# MRPL57 – Mitochondrial ribosomal protein L57, Sus scrofa

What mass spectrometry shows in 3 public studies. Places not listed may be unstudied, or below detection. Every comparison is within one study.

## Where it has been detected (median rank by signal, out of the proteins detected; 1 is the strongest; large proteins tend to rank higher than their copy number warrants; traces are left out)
- anterior pituitary cells  rank 3500 of 6400 (1 study)
- liver  rank 3300 of 5600 (1 study)
- pancreatic ductal organoids  rank 4700 of 8300 (1 study)